== Tekt1 – Tektin-1, Mus musculus ==

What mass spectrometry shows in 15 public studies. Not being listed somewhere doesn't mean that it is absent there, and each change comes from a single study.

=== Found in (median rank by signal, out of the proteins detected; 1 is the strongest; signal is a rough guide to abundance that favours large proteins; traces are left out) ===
- sperm [no. 540 of 4600 (2 studies, 280 to 790)]
- round spermatids [no. 1600 of 6100 (2 studies, 1200 to 2100)]
- alveolar type 2 cells [no. 1900 of 3700 (1 study)]
- testis [no. 2200 of 4800 (6 studies, 220 to 3300)]
- forebrain [no. 4300 of 7600 (1 study)]
- lung [no. 5100 of 7400 (2 studies, 3500 to 6700)]

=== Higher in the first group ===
- sorted male germ cells from mouse testis; early pachytene vs zygotene spermatocytes: quantified only in Early pachytene (n=3)
- sorted male germ cells from mouse testis; early diplotene vs late pachytene spermatocytes: 1.7-fold (n=3)

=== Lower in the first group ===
- testes of adult mice; Mov10l1 conditional knockout vs littermate control: 3.2-fold (n=5)
- testis of six-week-old male C57 mice; NHWD870 (4 mg/kg, 3 weeks) vs untreated: 1.4-fold (n=3)